== Canis lupus DLAT (Acetyltransferase component of pyruvate dehydrogenase complex) ==

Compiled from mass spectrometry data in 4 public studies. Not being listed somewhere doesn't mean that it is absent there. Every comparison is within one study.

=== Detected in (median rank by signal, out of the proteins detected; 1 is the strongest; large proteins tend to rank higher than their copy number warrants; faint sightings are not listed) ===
  endothelial colony-forming cells | #860 of 7200 (1 study)
  MDCK cells (Canis lupus familiaris with Influenza A virus) | #520 of 1300 (1 study)
  SI-6 cells (Canis lupus familiaris with Influenza A virus) | #520 of 1300 (1 study)

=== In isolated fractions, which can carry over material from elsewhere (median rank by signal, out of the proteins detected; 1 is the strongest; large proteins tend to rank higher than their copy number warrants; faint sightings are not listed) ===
  cecum, mucus | #440 of 2700 (1 study)
  proximal colon, mucus | #560 of 3200 (1 study)
  distal colon, mucus | #620 of 3600 (1 study)
  jejunum, mucus | #830 of 3500 (1 study)
  duodenum, mucus | #880 of 3300 (1 study)
  ileum, mucus | #880 of 3100 (1 study)

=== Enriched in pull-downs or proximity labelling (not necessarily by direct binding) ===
  claudin 18.2 pull-down vs GFP alone, in anti-GFP pull-downs from MDCK-C7 cells expressing tagged human claudins or GFP: 2.2× (n=4)
  claudin 9 pull-down vs GFP alone, in anti-GFP pull-downs from MDCK-C7 cells expressing tagged human claudins or GFP: 2× (n=4)